Danio rerio uba52 – Ubiquitin-ribosomal protein eL40 fusion protein

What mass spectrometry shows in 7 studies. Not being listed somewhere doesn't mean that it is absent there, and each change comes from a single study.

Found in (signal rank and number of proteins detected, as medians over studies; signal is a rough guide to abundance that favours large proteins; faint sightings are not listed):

• endothelial cells [no. 7 of 2000 (1 study)]
• gut [no. 33 of 480 (1 study)]
• gastrointestinal tract [no. 65 of 1700 (1 study)]
• eye [no. 110 of 560 (1 study)]
• heart [no. 170 of 1200 (1 study)]
• embryo [no. 800 of 2700 (2 studies, 63 to 1500)]